## SAOUHSC_02627 (Abhydrolase_3 domain-containing protein), Staphylococcus aureus

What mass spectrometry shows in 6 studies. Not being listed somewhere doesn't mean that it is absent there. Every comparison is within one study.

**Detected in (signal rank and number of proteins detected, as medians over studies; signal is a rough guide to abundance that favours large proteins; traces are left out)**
* cultured cells | #640 of 1500 (5 studies, 560 to 980)

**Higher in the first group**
* A549 cell infection environment vs TSB medium — ciprofloxacin-resistant Staphylococcus aureus (strain NCTC 8325 background) — 1.5× (n=3)

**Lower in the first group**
* monensin-resistant mutant 3 vs susceptible parent strain — Staphylococcus aureus USA300 JE2 strains grown in Mueller-Hinton broth — 1.3× (n=2)